## Glycine max HP domain-containing protein (LOC100788765)

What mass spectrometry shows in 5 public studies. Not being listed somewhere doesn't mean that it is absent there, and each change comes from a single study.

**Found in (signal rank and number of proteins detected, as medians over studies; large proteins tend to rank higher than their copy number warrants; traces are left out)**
* leaf  rank 1400 of 7200 (1 study)
* tofu  rank 720 of 1300 (1 study)
* root  rank 2100 of 5500 (1 study)
* radicle  rank 1700 of 3100 (1 study)
* alternative protein food  rank 2100 of 4300 (1 study)